== Bos taurus Acyl-CoA dehydrogenase family member 10 (LOC511425) ==

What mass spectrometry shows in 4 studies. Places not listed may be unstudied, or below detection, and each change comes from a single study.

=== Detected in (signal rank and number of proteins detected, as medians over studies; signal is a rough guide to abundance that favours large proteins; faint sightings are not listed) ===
  kidney | #180 of 5200 (1 study)
  arcuate nucleus | #1000 of 4300 (1 study)
  granulosa cells | #2300 of 4100 (1 study)

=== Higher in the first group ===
  conventional differentiation medium vs undifferentiated myoblasts in myoblast medium — primary bovine myoblast lines derived from skeletal muscle and expanded in culture — 2.4-fold (n=2)